**Equus caballus Syntrophin alpha 1 (SNTA1) [ENSECAP00000018367]**

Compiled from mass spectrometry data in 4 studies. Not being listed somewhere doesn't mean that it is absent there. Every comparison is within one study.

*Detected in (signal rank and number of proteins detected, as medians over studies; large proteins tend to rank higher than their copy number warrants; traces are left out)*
right ventricle	no. 580 of 4600 (1 study)
left ventricle	no. 790 of 3600 (2 studies, 520 to 1100)
right atrium	no. 900 of 3900 (2 studies, 600 to 1200)
left atrium	no. 1200 of 3100 (3 studies, 540 to 1200)
superficial digital flexor tendon	no. 3000 of 4600 (1 study)